CORO1A – Coronin-1A in Bos taurus [Q92176]

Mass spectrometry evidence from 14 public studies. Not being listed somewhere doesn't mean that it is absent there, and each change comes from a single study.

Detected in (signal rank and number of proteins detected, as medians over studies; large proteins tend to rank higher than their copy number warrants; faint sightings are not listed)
milk somatic cells; rank 92 of 1500 (1 study)
milk; rank 120 of 410 (1 study)
cerebral cortex; rank 300 of 1200 (1 study)
submandibular gland; rank 510 of 3100 (1 study)
blood serum; rank 190 of 400 (1 study)
milk (Bos mutus with Bos taurus); rank 210 of 410 (1 study)
testis; rank 1300 of 4400 (1 study)
rumen epithelium; rank 1100 of 3000 (1 study)
kidney; rank 1600 of 5200 (1 study)
arcuate nucleus; rank 1400 of 4300 (1 study)
anterior pituitary; rank 2600 of 3800 (1 study)

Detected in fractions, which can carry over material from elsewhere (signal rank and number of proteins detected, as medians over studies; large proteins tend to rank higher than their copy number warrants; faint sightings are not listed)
BL20 cells, extracellular vesicles (Bos taurus with Theileria annulata); rank 52 of 810 (1 study)
blood serum, filter-retained particles; rank 260 of 1100 (1 study)

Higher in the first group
small extracellular vesicles isolated by ultracentrifugation from foetal bovine serum | heat inactivation after EV depletion vs no heat inactivation | 2.8-fold (n=3)
small extracellular vesicles isolated by ultracentrifugation from foetal bovine serum | heat inactivation after EV depletion vs heat inactivation before EV depletion | 2.8-fold (n=3)

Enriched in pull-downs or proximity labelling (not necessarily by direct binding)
immunoprecipitates from bovine testis | anti-alpha4s pull-down vs OX8 control antibody pull-down | 130-fold (n=4)